Title: Dmel\CG12576, RE18169p, Drosophila melanogaster

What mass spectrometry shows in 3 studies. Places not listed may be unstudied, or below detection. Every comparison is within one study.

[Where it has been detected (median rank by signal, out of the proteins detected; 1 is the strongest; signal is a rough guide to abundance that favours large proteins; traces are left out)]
prepupa; rank 3400 of 6900 (1 study)

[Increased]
indirect flight muscles of adult Drosophila melanogaster; salm knockdown vs wild type: 1.7× (n=2)

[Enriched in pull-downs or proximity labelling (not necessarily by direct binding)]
streptavidin pull-downs of biotinylated proteins from Drosophila S2 cells; dSTING-MiniTurbo pull-down vs EGFP control: 3.3× (n=6)